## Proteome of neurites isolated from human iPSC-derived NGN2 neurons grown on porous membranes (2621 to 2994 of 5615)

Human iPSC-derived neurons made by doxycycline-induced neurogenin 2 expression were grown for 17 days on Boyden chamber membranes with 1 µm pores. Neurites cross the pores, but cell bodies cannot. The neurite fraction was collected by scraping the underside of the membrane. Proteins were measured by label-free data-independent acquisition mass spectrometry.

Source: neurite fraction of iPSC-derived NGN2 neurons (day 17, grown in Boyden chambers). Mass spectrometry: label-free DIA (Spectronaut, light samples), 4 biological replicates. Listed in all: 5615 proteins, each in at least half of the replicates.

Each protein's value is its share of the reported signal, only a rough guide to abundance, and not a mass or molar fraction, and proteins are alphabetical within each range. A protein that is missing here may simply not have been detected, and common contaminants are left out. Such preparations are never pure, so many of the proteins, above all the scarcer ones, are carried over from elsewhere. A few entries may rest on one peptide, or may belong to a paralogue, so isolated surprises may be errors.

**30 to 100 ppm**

| gene | accession | protein |
| --- | --- | --- |
| ABCA3 | Q99758 | Phospholipid-transporting ATPase ABCA3 |
| ABCB7 | O75027 | Iron-sulfur clusters transporter ABCB7, mitochondrial |
| ABLIM1 | O14639 | Actin-binding LIM protein 1 |
| ACO1 | P21399 | Cytoplasmic aconitate hydratase |
| ACSS2 | Q9NR19 | Acetyl-coenzyme A synthetase, cytoplasmic |
| ACVR1 | Q04771 | Activin receptor type-1 |
| ACVR2A | P27037 | Activin receptor type-2A |
| ACY1 | Q03154 | Aminoacylase-1 |
| ADAM11 | O75078 | Disintegrin and metalloproteinase domain-containing protein 11 |
| ADAM22 | Q9P0K1 | Disintegrin and metalloproteinase domain-containing protein 22 |
| ADCY6 | O43306 | Adenylate cyclase type 6 |
| AGFG1 | P52594 | Arf-GAP domain and FG repeat-containing protein 1 |
| AHCYL1 | O43865 | S-adenosylhomocysteine hydrolase-like protein 1 |
| AK4 | P27144 | Adenylate kinase 4, mitochondrial |
| ALDH18A1 | P54886 | Delta-1-pyrroline-5-carboxylate synthase |
| ALG9 | Q9H6U8 | Alpha-1,2-mannosyltransferase ALG9 |
| ALK | Q9UM73 | ALK tyrosine kinase receptor |
| ALS2 | Q96Q42 | Alsin |
| AMDHD2 | Q9Y303 | N-acetylglucosamine-6-phosphate deacetylase |
| AMFR | Q9UKV5 | E3 ubiquitin-protein ligase AMFR |
| APC | P25054 | Adenomatous polyposis coli protein |
| APPL1 | Q9UKG1 | DCC-interacting protein 13-alpha |
| ARL2BP | Q9Y2Y0 | ADP-ribosylation factor-like protein 2-binding protein |
| ARMC8 | Q8IUR7 | Armadillo repeat-containing protein 8 |
| ARSA | P15289 | Arylsulfatase A |
| ARSB | P15848 | Arylsulfatase B |
| ASCC2 | Q9H1I8 | Activating signal cointegrator 1 complex subunit 2 |
| ASCC3 | Q8N3C0 | Activating signal cointegrator 1 complex subunit 3 |
| ASIC1 | P78348 | Acid-sensing ion channel 1 |
| ASPSCR1 | Q9BZE9 | Tether containing UBX domain for GLUT4 |
| ASRGL1 | Q7L266 | Isoaspartyl peptidase/L-asparaginase |
| ATP6V0C | P27449 | V-type proton ATPase 16 kDa proteolipid subunit c |
| ATXN2L | Q8WWM7 | Ataxin-2-like protein |
| B4GAT1 | O43505 | Beta-1,4-glucuronyltransferase 1 |
| BABAM1 | Q9NWV8 | BRISC and BRCA1-A complex member 1 |
| BAG5 | Q9UL15 | BAG family molecular chaperone regulator 5 |
| BLTP1 | Q2LD37 | Bridge-like lipid transfer protein family member 1 |
| BRSK2 | Q8IWQ3 | Serine/threonine-protein kinase BRSK2 |
| BSN | Q9UPA5 | Protein bassoon |
| C17orf75 | Q9HAS0 | Protein Njmu-R1 |
| C19orf12 | Q9NSK7 | Protein C19orf12 |
| C1orf198 | Q9H425 | Uncharacterized protein C1orf198 |
| C2CD4C | Q8TF44 | C2 calcium-dependent domain-containing protein 4C |
| CACNG8 | Q8WXS5 | Voltage-dependent calcium channel gamma-8 subunit |
| CAPRIN1 | Q14444 | Caprin-1 |
| CARMIL2 | Q6F5E8 | Capping protein, Arp2/3 and myosin-I linker protein 2 |
| CAST | P20810 | Calpastatin |
| CCAR1 | Q8IX12 | Cell division cycle and apoptosis regulator protein 1 |
| CDC23 | Q9UJX2 | Cell division cycle protein 23 homolog |
| CDH17 | Q12864 | Cadherin-17 |
| CDK16 | Q00536 | Cyclin-dependent kinase 16 |
| CENPE | Q02224 | Centromere-associated protein E |
| CFL2 | Q9Y281 | Cofilin-2 |
| CHD1 | O14646 | Chromodomain-helicase-DNA-binding protein 1 |
| CHRNA3 | P32297 | Neuronal acetylcholine receptor subunit alpha-3 |
| CLCN6 | P51797 | H(+)/Cl(-) exchange transporter 6 |
| CLPP | Q16740 | ATP-dependent Clp protease proteolytic subunit, mitochondrial |
| COA7 | Q96BR5 | Cytochrome c oxidase assembly factor 7 |
| COMMD2 | Q86X83 | COMM domain-containing protein 2 |
| COMT | P21964 | Catechol O-methyltransferase |
| COPG1 | Q9Y678 | Coatomer subunit gamma-1 |
| COQ10A | Q96MF6 | Coenzyme Q-binding protein COQ10 homolog A, mitochondrial |
| COQ5 | Q5HYK3 | 2-methoxy-6-polyprenyl-1,4-benzoquinol methylase, mitochondrial |
| COX6C | P09669 | Cytochrome c oxidase subunit 6C |
| CPD | O75976 | Carboxypeptidase D |
| CPVL | Q9H3G5 | Probable serine carboxypeptidase CPVL |
| CSTF1 | Q05048 | Cleavage stimulation factor subunit 1 |
| CSTF3 | Q12996 | Cleavage stimulation factor subunit 3 |
| CTH | P32929 | Cystathionine gamma-lyase |
| CTSC | P53634 | Dipeptidyl peptidase 1 |
| CYLD | Q9NQC7 | Ubiquitin carboxyl-terminal hydrolase CYLD |
| CYP4X1 | Q8N118 | Cytochrome P450 4X1 |
| DCLK2 | Q8N568 | Serine/threonine-protein kinase DCLK2 |
| DDX19A | Q9NUU7 | ATP-dependent RNA helicase DDX19A |
| DDX39A | O00148 | ATP-dependent RNA helicase DDX39A |
| DDX39B | Q13838 | Spliceosome RNA helicase DDX39B |
| DDX47 | Q9H0S4 | Probable ATP-dependent RNA helicase DDX47 |
| DHRS7 | Q9Y394 | Dehydrogenase/reductase SDR family member 7 |
| DHTKD1 | Q96HY7 | 2-oxoadipate dehydrogenase complex component E1 |
| DHX30 | Q7L2E3 | ATP-dependent RNA helicase DHX30 |
| DHX36 | Q9H2U1 | ATP-dependent DNA/RNA helicase DHX36 |
| DIP2A | Q14689 | Disco-interacting protein 2 homolog A |
| DIRAS2 | Q96HU8 | GTP-binding protein Di-Ras2 |
| DNAJC10 | Q8IXB1 | DnaJ homolog subfamily C member 10 |
| DNAJC7 | Q99615 | DnaJ homolog subfamily C member 7 |
| DOCK11 | Q5JSL3 | Dedicator of cytokinesis protein 11 |
| DRG2 | P55039 | Developmentally-regulated GTP-binding protein 2 |
| DVL1 | O14640 | Segment polarity protein dishevelled homolog DVL-1 |
| DYRK1A | Q13627 | Dual specificity tyrosine-phosphorylation-regulated kinase 1A |
| DYRK1B | Q9Y463 | Dual specificity tyrosine-phosphorylation-regulated kinase 1B |
| ECHDC1 | Q9NTX5 | Ethylmalonyl-CoA decarboxylase |
| EGLN1 | Q9GZT9 | Egl nine homolog 1 |
| EIF2A | Q9BY44 | Eukaryotic translation initiation factor 2A |
| EIF3F | O00303 | Eukaryotic translation initiation factor 3 subunit F |
| EIF4E3 | Q8N5X7 | Eukaryotic translation initiation factor 4E type 3 |
| ELAVL2 | Q12926 | ELAV-like protein 2 |
| ELOA | Q14241 | Elongin-A |
| ELP2 | Q6IA86 | Elongator complex protein 2 |
| EMC7 | Q9NPA0 | Endoplasmic reticulum membrane protein complex subunit 7 |
| EPHA3 | P29320 | Ephrin type-A receptor 3 |
| ETFRF1 | Q6IPR1 | Electron transfer flavoprotein regulatory factor 1 |
| FAM114A2 | Q9NRY5 | Protein FAM114A2 |
| FAM117B | Q6P1L5 | Protein FAM117B |
| FAM169A | Q9Y6X4 | Soluble lamin-associated protein of 75 kDa |
| FAM241B | Q96D05 | Protein FAM241B |
| FAM98A | Q8NCA5 | Protein FAM98A |
| FARSB | Q9NSD9 | Phenylalanine--tRNA ligase beta subunit |
| FHL1 | Q13642 | Four and a half LIM domains protein 1 |
| FIS1 | Q9Y3D6 | Mitochondrial fission 1 protein |
| FLNA | P21333 | Filamin-A |
| FTH1 | P02794 | Ferritin heavy chain |
| FZD7 | O75084 | Frizzled-7 |
| GAMT | Q14353 | Guanidinoacetate N-methyltransferase |
| GAREM1 | Q9H706 | GRB2-associated and regulator of MAPK protein 1 |
| GET1 | O00258 | Guided entry of tail-anchored proteins factor 1 |
| GFOD2 | Q3B7J2 | Glucose-fructose oxidoreductase domain-containing protein 2 |
| GIPC1 | O14908 | PDZ domain-containing protein GIPC1 |
| GLB1 | P16278 | Beta-galactosidase |
| GLG1 | Q92896 | Golgi apparatus protein 1 |
| GMFB | P60983 | Glia maturation factor beta |
| GMPPA | Q96IJ6 | Mannose-1-phosphate guanylyltransferase regulatory subunit alpha |
| GOPC | Q9HD26 | Golgi-associated PDZ and coiled-coil motif-containing protein |
| GPC6 | Q9Y625 | Glypican-6 |
| GRIP1 | Q9Y3R0 | Glutamate receptor-interacting protein 1 |
| GRK5 | P34947 | G protein-coupled receptor kinase 5 |
| GRSF1 | Q12849 | G-rich sequence factor 1 |
| GSPT1 | P15170 | Eukaryotic peptide chain release factor GTP-binding subunit ERF3A |
| GTF2I | P78347 | General transcription factor II-I |
| HCN2 | Q9UL51 | Potassium/sodium hyperpolarization-activated cyclic nucleotide-gated channel 2 |
| HCN4 | Q9Y3Q4 | Potassium/sodium hyperpolarization-activated cyclic nucleotide-gated channel 4 |
| HDAC1 | Q13547 | Histone deacetylase 1 |
| HDHD5 | Q9BXW7 | Haloacid dehalogenase-like hydrolase domain-containing 5 |
| HEBP1 | Q9NRV9 | Heme-binding protein 1 |
| HECW2 | Q9P2P5 | E3 ubiquitin-protein ligase HECW2 |
| HERC2 | O95714 | E3 ubiquitin-protein ligase HERC2 |
| HIKESHI | Q53FT3 | Protein Hikeshi |
| HIP1R | O75146 | Huntingtin-interacting protein 1-related protein |
| HNRNPC | P07910 | Heterogeneous nuclear ribonucleoproteins C1/C2 |
| HNRNPU | Q00839 | Heterogeneous nuclear ribonucleoprotein U |
| HOMER2 | Q9NSB8 | Homer protein homolog 2 |
| HSP90AB4P | Q58FF6 | Putative heat shock protein HSP 90-beta 4 |
| HSPB1 | P04792 | Heat shock protein beta-1 |
| IDH3B | O43837 | Isocitrate dehydrogenase [NAD] subunit beta, mitochondrial |
| IFIT5 | Q13325 | Interferon-induced protein with tetratricopeptide repeats 5 |
| IGF2R | P11717 | Cation-independent mannose-6-phosphate receptor |
| INPP5K | Q9BT40 | Inositol polyphosphate 5-phosphatase K |
| INTS6 | Q9UL03 | Integrator complex subunit 6 |
| ISLR2 | Q6UXK2 | Immunoglobulin superfamily containing leucine-rich repeat protein 2 |
| ITGA5 | P08648 | Integrin alpha-5 |
| ITSN2 | Q9NZM3 | Intersectin-2 |
| JPT2 | Q9H910 | Jupiter microtubule associated homolog 2 |
| KCNB1 | Q14721 | Potassium voltage-gated channel subfamily B member 1 |
| KIAA0513 | O60268 | Uncharacterized protein KIAA0513 |
| KIFBP | Q96EK5 | KIF-binding protein |
| KSR1 | Q8IVT5 | Kinase suppressor of Ras 1 |
| LAMC1 | P11047 | Laminin subunit gamma-1 |
| LEMD2 | Q8NC56 | LEM domain-containing protein 2 |
| LETMD1 | Q6P1Q0 | LETM1 domain-containing protein 1 |
| LHPP | Q9H008 | Phospholysine phosphohistidine inorganic pyrophosphate phosphatase |
| LMBRD2 | Q68DH5 | G-protein coupled receptor-associated protein LMBRD2 |
| LPCAT3 | Q6P1A2 | Lysophospholipid acyltransferase 5 |
| LRP8 | Q14114 | Low-density lipoprotein receptor-related protein 8 |
| LRRC8A | Q8IWT6 | Volume-regulated anion channel subunit LRRC8A |
| LRRFIP1 | Q32MZ4 | Leucine-rich repeat flightless-interacting protein 1 |
| LYPD1 | Q8N2G4 | Ly6/PLAUR domain-containing protein 1 |
| LYRM4 | Q9HD34 | LYR motif-containing protein 4 |
| MAL2 | Q969L2 | Protein MAL2 |
| MAN2B1 | O00754 | Lysosomal alpha-mannosidase |
| MAPK7 | Q13164 | Mitogen-activated protein kinase 7 |
| MBOAT7 | Q96N66 | Membrane-bound acylglycerophosphatidylinositol O-acyltransferase MBOAT7 |
| MCCC1 | Q96RQ3 | Methylcrotonoyl-CoA carboxylase subunit alpha, mitochondrial |
| MECR | Q9BV79 | Enoyl-[acyl-carrier-protein] reductase, mitochondrial |
| MED14 | O60244 | Mediator of RNA polymerase II transcription subunit 14 |
| METAP1 | P53582 | Methionine aminopeptidase 1 |
| METAP2 | P50579 | Methionine aminopeptidase 2 |
| METTL13 | Q8N6R0 | eEF1A lysine and N-terminal methyltransferase |
| MEX3C | Q5U5Q3 | RNA-binding E3 ubiquitin-protein ligase MEX3C |
| MKRN2 | Q9H000 | E3 ubiquitin-protein ligase makorin-2 |
| MMAB | Q96EY8 | Corrinoid adenosyltransferase MMAB |
| MRPL21 | Q7Z2W9 | Large ribosomal subunit protein bL21m |
| MRPL45 | Q9BRJ2 | Large ribosomal subunit protein mL45 |
| MRPL53 | Q96EL3 | Large ribosomal subunit protein mL53 |
| MRPS14 | O60783 | Small ribosomal subunit protein uS14m |
| MRPS24 | Q96EL2 | Small ribosomal subunit protein uS3m |
| MRPS5 | P82675 | Small ribosomal subunit protein uS5m |
| MSRA | Q9UJ68 | Mitochondrial peptide methionine sulfoxide reductase |
| MSRB2 | Q9Y3D2 | Methionine-R-sulfoxide reductase B2, mitochondrial |
| MT-ND6 | P03923 | NADH-ubiquinone oxidoreductase chain 6 |
| MTX3 | Q5HYI7 | Metaxin-3 |
| MYDGF | Q969H8 | Myeloid-derived growth factor |
| NCALD | P61601 | Neurocalcin-delta |
| NCK1 | P16333 | SH2/SH3 adapter protein NCK1 |
| NCLN | Q969V3 | BOS complex subunit NCLN |
| NDEL1 | Q9GZM8 | Nuclear distribution protein nudE-like 1 |
| NDRG1 | Q92597 | Protein NDRG1 |
| NDUFA7 | O95182 | NADH dehydrogenase [ubiquinone] 1 alpha subcomplex subunit 7 |
| NEBL | O76041 | Nebulette |
| NECTIN1 | Q15223 | Nectin-1 |
| NPTX2 | P47972 | Neuronal pentraxin-2 |
| NPTXR | O95502 | Neuronal pentraxin receptor |
| NRM | Q8IXM6 | Nurim |
| NRP1 | O14786 | Neuropilin-1 |
| NT5C3B | Q969T7 | 7-methylguanosine phosphate-specific 5'-nucleotidase |
| NTMT1 | Q9BV86 | N-terminal Xaa-Pro-Lys N-methyltransferase 1 |
| NTNG2 | Q96CW9 | Netrin-G2 |
| NUBP2 | Q9Y5Y2 | Cytosolic Fe-S cluster assembly factor NUBP2 |
| NUDT2 | P50583 | Bis(5'-nucleosyl)-tetraphosphatase [asymmetrical] |
| NUDT4 | Q9NZJ9 | Diphosphoinositol polyphosphate phosphohydrolase 2 |
| OSBPL2 | Q9H1P3 | Oxysterol-binding protein-related protein 2 |
| OSBPL5 | Q9H0X9 | Oxysterol-binding protein-related protein 5 |
| OSBPL9 | Q96SU4 | Oxysterol-binding protein-related protein 9 |
| OSGEPL1 | Q9H4B0 | tRNA N6-adenosine threonylcarbamoyltransferase, mitochondrial |
| P4HA1 | P13674 | Prolyl 4-hydroxylase subunit alpha-1 |
| PAAF1 | Q9BRP4 | Proteasomal ATPase-associated factor 1 |
| PAK4 | O96013 | Serine/threonine-protein kinase PAK 4 |
| PALM2AKAP2 | Q9Y2D5 | PALM2-AKAP2 fusion protein |
| PALM3 | A6NDB9 | Paralemmin-3 |
| PDCL3 | Q9H2J4 | Phosducin-like protein 3 |
| PEA15 | Q15121 | Astrocytic phosphoprotein PEA-15 |
| PEF1 | Q9UBV8 | Peflin |
| PGAM2 | P15259 | Phosphoglycerate mutase 2 |
| PGAP1 | Q75T13 | GPI inositol-deacylase |
| PGM2 | Q96G03 | Phosphopentomutase |
| PHETA1 | Q8N4B1 | Sesquipedalian-1 |
| PICK1 | Q9NRD5 | PRKCA-binding protein |
| PIK3C2B | O00750 | Phosphatidylinositol 4-phosphate 3-kinase C2 domain-containing subunit beta |
| PIN4 | Q9Y237 | Peptidyl-prolyl cis-trans isomerase NIMA-interacting 4 |
| PIP4P1 | Q86T03 | Type 1 phosphatidylinositol 4,5-bisphosphate 4-phosphatase |
| PLCXD3 | Q63HM9 | PI-PLC X domain-containing protein 3 |
| PLEKHA1 | Q9HB21 | Pleckstrin homology domain-containing family A member 1 |
| PLEKHA6 | Q9Y2H5 | Pleckstrin homology domain-containing family A member 6 |
| PLPBP | O94903 | Pyridoxal phosphate homeostasis protein |
| PMM1 | Q92871 | Phosphomannomutase 1 |
| PMM2 | O15305 | Phosphomannomutase 2 |
| PNPLA4 | P41247 | Patatin-like phospholipase domain-containing protein 4 |
| POMK | Q9H5K3 | Protein O-mannose kinase |
| PPM1F | P49593 | Protein phosphatase 1F |
| PPT1 | P50897 | Palmitoyl-protein thioesterase 1 |
| PREPL | Q4J6C6 | Prolyl endopeptidase-like |
| PRKAG1 | P54619 | 5'-AMP-activated protein kinase subunit gamma-1 |
| PRRT1 | Q99946 | Proline-rich transmembrane protein 1 |
| PSD2 | Q9BQI7 | PH and SEC7 domain-containing protein 2 |
| PTGFRN | Q9P2B2 | Prostaglandin F2 receptor negative regulator |
| PTGR1 | Q14914 | Prostaglandin reductase 1 |
| PTPRF | P10586 | Receptor-type tyrosine-protein phosphatase F |
| PTPRG | P23470 | Receptor-type tyrosine-protein phosphatase gamma |
| PTPRJ | Q12913 | Receptor-type tyrosine-protein phosphatase eta |
| PUM3 | Q15397 | Pumilio homolog 3 |
| RAB13 | P51153 | Ras-related protein Rab-13 |
| RAB9B | Q9NP90 | Ras-related protein Rab-9B |
| RAD1 | O60671 | Cell cycle checkpoint protein RAD1 |
| RANBP2 | P49792 | E3 SUMO-protein ligase RanBP2 |
| RAP1GAP | P47736 | Rap1 GTPase-activating protein 1 |
| RAPGEF1 | Q13905 | Rap guanine nucleotide exchange factor 1 |
| RASAL2 | Q9UJF2 | Ras GTPase-activating protein nGAP |
| RBP1 | P09455 | Retinol-binding protein 1 |
| REXO2 | Q9Y3B8 | Oligoribonuclease, mitochondrial |
| RFT1 | Q96AA3 | Man(5)GlcNAc(2)-PP-dolichol translocation protein RFT1 |
| RGMB | Q6NW40 | Repulsive guidance molecule B |
| RGS17 | Q9UGC6 | Regulator of G-protein signaling 17 |
| RHOQ | P17081 | Rho-related GTP-binding protein RhoQ |
| RHOT2 | Q8IXI1 | Mitochondrial Rho GTPase 2 |
| RIMS2 | Q9UQ26 | Regulating synaptic membrane exocytosis protein 2 |
| RNF214 | Q8ND24 | RING finger protein 214 |
| RNF25 | Q96BH1 | E3 ubiquitin-protein ligase RNF25 |
| ROMO1 | P60602 | Reactive oxygen species modulator 1 |
| RPAP1 | Q9BWH6 | RNA polymerase II-associated protein 1 |
| RPL18 | Q07020 | Large ribosomal subunit protein eL18 |
| RPL24 | P83731 | Large ribosomal subunit protein eL24 |
| RPL28 | P46779 | Large ribosomal subunit protein eL28 |
| RPL3 | P39023 | Large ribosomal subunit protein uL3 |
| RPL38 | P63173 | Large ribosomal subunit protein eL38 |
| RPL9 | P32969 | Large ribosomal subunit protein uL6 |
| RPLP0 | P05388 | Large ribosomal subunit protein uL10 |
| RPS4X | P62701 | Small ribosomal subunit protein eS4, X isoform |
| RPS6KB1 | P23443 | Ribosomal protein S6 kinase beta-1 |
| RSU1 | Q15404 | Ras suppressor protein 1 |
| RTN4IP1 | Q8WWV3 | NAD(P)H oxidoreductase RTN4IP1, mitochondrial |
| RUNDC3B | Q96NL0 | RUN domain-containing protein 3B |
| SACS | Q9NZJ4 | Sacsin |
| SCARB2 | Q14108 | Lysosome membrane protein 2 |
| SCN9A | Q15858 | Sodium channel protein type 9 subunit alpha |
| SCO1 | O75880 | Protein SCO1 homolog, mitochondrial |
| SCYL1 | Q96KG9 | N-terminal kinase-like protein |
| SEC23IP | Q9Y6Y8 | SEC23-interacting protein |
| SELENOF | O60613 | Selenoprotein F |
| SEZ6L | Q9BYH1 | Seizure 6-like protein |
| SF3B1 | O75533 | Splicing factor 3B subunit 1 |
| SH2D3C | Q8N5H7 | SH2 domain-containing protein 3C |
| SHANK2 | Q9UPX8 | SH3 and multiple ankyrin repeat domains protein 2 |
| SKIC8 | Q9GZS3 | Superkiller complex protein 8 |
| SLC22A17 | Q8WUG5 | Solute carrier family 22 member 17 |
| SLC24A2 | Q9UI40 | Sodium/potassium/calcium exchanger 2 |
| SLC25A15 | Q9Y619 | Mitochondrial ornithine transporter 1 |
| SLC27A4 | Q6P1M0 | Long-chain fatty acid transport protein 4 |
| SLC37A3 | Q8NCC5 | Sugar phosphate exchanger 3 |
| SLC44A5 | Q8NCS7 | Choline transporter-like protein 5 |
| SLC9A1 | P19634 | Sodium/hydrogen exchanger 1 |
| SMCHD1 | A6NHR9 | Structural maintenance of chromosomes flexible hinge domain-containing protein 1 |
| SMG8 | Q8ND04 | Nonsense-mediated mRNA decay factor SMG8 |
| SMG9 | Q9H0W8 | Nonsense-mediated mRNA decay factor SMG9 |
| SMYD5 | Q6GMV2 | Protein-lysine N-trimethyltransferase SMYD5 |
| SNCB | Q16143 | Beta-synuclein |
| SNRPD2 | P62316 | Small nuclear ribonucleoprotein Sm D2 |
| SPCS2 | Q15005 | Signal peptidase complex subunit 2 |
| SPIRE1 | Q08AE8 | Protein spire homolog 1 |
| SPPL2B | Q8TCT7 | Signal peptide peptidase-like 2B |
| SPRYD7 | Q5W111 | SPRY domain-containing protein 7 |
| SRP14 | P37108 | Signal recognition particle 14 kDa protein |
| SRP72 | O76094 | Signal recognition particle subunit SRP72 |
| SRPRA | P08240 | Signal recognition particle receptor subunit alpha |
| STAM | Q92783 | Signal transducing adapter molecule 1 |
| STX10 | O60499 | Syntaxin-10 |
| SUCLG2 | Q96I99 | Succinate--CoA ligase [GDP-forming] subunit beta, mitochondrial |
| SVOP | Q8N4V2 | Synaptic vesicle 2-related protein |
| SYF2 | O95926 | Pre-mRNA-splicing factor SYF2 |
| SYNE1 | Q8NF91 | Nesprin-1 |
| SYNGAP1 | Q96PV0 | Ras/Rap GTPase-activating protein SynGAP |
| SYNJ1 | O43426 | Synaptojanin-1 |
| TAB1 | Q15750 | TGF-beta-activated kinase 1 and MAP3K7-binding protein 1 |
| TAB3 | Q8N5C8 | TGF-beta-activated kinase 1 and MAP3K7-binding protein 3 |
| TAMM41 | Q96BW9 | Phosphatidate cytidylyltransferase, mitochondrial |
| TAOK2 | Q9UL54 | Serine/threonine-protein kinase TAO2 |
| TAPT1 | Q6NXT6 | Transmembrane anterior posterior transformation protein 1 homolog |
| TAX1BP3 | O14907 | Tax1-binding protein 3 |
| TBC1D13 | Q9NVG8 | TBC1 domain family member 13 |
| TBCEL | Q5QJ74 | Tubulin-specific chaperone cofactor E-like protein |
| TCP11L1 | Q9NUJ3 | T-complex protein 11-like protein 1 |
| TGFBRAP1 | Q8WUH2 | Transforming growth factor-beta receptor-associated protein 1 |
| THOC3 | Q96J01 | THO complex subunit 3 |
| THUMPD3 | Q9BV44 | tRNA (guanine(6)-N(2))-methyltransferase THUMP3 |
| TIMM17B | O60830 | Mitochondrial import inner membrane translocase subunit Tim17-B |
| TIMMDC1 | Q9NPL8 | Complex I assembly factor TIMMDC1, mitochondrial |
| TMED2 | Q15363 | Transmembrane emp24 domain-containing protein 2 |
| TMED7 | Q9Y3B3 | Transmembrane emp24 domain-containing protein 7 |
| TMEM109 | Q9BVC6 | Voltage-gated monoatomic cation channel TMEM109 |
| TMEM14C | Q9P0S9 | Transmembrane protein 14C |
| TMEM169 | Q96HH4 | Transmembrane protein 169 |
| TMEM178A | Q8NBL3 | Transmembrane protein 178A |
| TMPO | P42167 | Lamina-associated polypeptide 2, isoforms beta/gamma |
| TOMM34 | Q15785 | Mitochondrial import receptor subunit TOM34 |
| TPD52 | P55327 | Tumor protein D52 |
| TPMT | P51580 | Thiopurine S-methyltransferase |
| TRAPPC14 | Q8WVR3 | Trafficking protein particle complex subunit 14 |
| TRAPPC8 | Q9Y2L5 | Trafficking protein particle complex subunit 8 |
| TRIM71 | Q2Q1W2 | E3 ubiquitin-protein ligase TRIM71 |
| TRIP4 | Q15650 | Activating signal cointegrator 1 |
| TRMT112 | Q9UI30 | Multifunctional methyltransferase subunit TRM112-like protein |
| TTC5 | Q8N0Z6 | Tetratricopeptide repeat protein 5 |
| TTC9 | Q92623 | Tetratricopeptide repeat protein 9A |
| TUB | P50607 | Tubby protein homolog |
| TUBA1C | Q9BQE3 | Tubulin alpha-1C chain |
| TUBGCP2 | Q9BSJ2 | Gamma-tubulin complex component 2 |
| TXLNA | P40222 | Alpha-taxilin |
| UBA3 | Q8TBC4 | NEDD8-activating enzyme E1 catalytic subunit |
| UBE2R2 | Q712K3 | Ubiquitin-conjugating enzyme E2 R2 |
| UBQLN1 | Q9UMX0 | Ubiquilin-1 |
| UBXN6 | Q9BZV1 | UBX domain-containing protein 6 |
| UPF3B | Q9BZI7 | Regulator of nonsense transcripts 3B |
| UQCRB | P14927 | Cytochrome b-c1 complex subunit 7 |
| USP15 | Q9Y4E8 | Ubiquitin carboxyl-terminal hydrolase 15 |
| USP8 | P40818 | Ubiquitin carboxyl-terminal hydrolase 8 |
| VEZT | Q9HBM0 | Vezatin |
| VPS51 | Q9UID3 | Vacuolar protein sorting-associated protein 51 homolog |
| VTI1B | Q9UEU0 | Vesicle transport through interaction with t-SNAREs homolog 1B |
| WDR26 | Q9H7D7 | WD repeat-containing protein 26 |
| WDR48 | Q8TAF3 | WD repeat-containing protein 48 |
| WNK3 | Q9BYP7 | Serine/threonine-protein kinase WNK3 |
| WWP2 | O00308 | NEDD4-like E3 ubiquitin-protein ligase WWP2 |
| XKR6 | Q5GH73 | XK-related protein 6 |
| XPR1 | Q9UBH6 | Solute carrier family 53 member 1 |
| ZDHHC18 | Q9NUE0 | Palmitoyltransferase ZDHHC18 |
| ZPR1 | O75312 | Zinc finger protein ZPR1 |
| ZYX | Q15942 | Zyxin |